PNCK (Calcium/calmodulin-dependent protein kinase type 1B) in Homo sapiens

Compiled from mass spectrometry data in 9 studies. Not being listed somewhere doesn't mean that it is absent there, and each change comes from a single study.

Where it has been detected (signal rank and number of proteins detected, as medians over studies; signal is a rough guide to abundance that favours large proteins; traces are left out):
* dentate gyrus  no. 2000 of 4900 (1 study)
* intestinal organoid monolayers (Homo sapiens with microbial community)  no. 3000 of 6300 (1 study)
* prefrontal cortex  no. 3900 of 8500 (1 study)
* cerebral cortex  no. 3300 of 5500 (1 study)
* perirhinal cortex  no. 3200 of 4900 (1 study)
* jejunal enteroids  no. 4100 of 6700 (1 study)
* CA1 region of hippocampus  no. 3700 of 5300 (1 study)
* hippocampus  no. 3700 of 5300 (1 study)
* white matter  no. 4600 of 6900 (1 study)

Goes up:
* human ASC/TERT1 adipose-derived mesenchymal stem cells carrying an empty vector | osteogenic induction for 14 days vs growth medium (day 0), mock control cells | quantified only in mock day 14 (n=3)

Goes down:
* CD34-positive hematopoietic stem cells from mobilized peripheral blood of healthy donors, expanded in vitro | 14 days on 2D polystyrene vs day 0 | 7.7× (n=4)
* CD34-positive hematopoietic stem cells from mobilized peripheral blood of healthy donors, expanded in vitro | 14 days on 3D PDMS scaffolds vs day 0 | 2.7× (n=4)
* laser-microdissected grey matter of temporal cortex from human post-mortem brain | semantic dementia vs non-demented controls | 1.5× (n=22)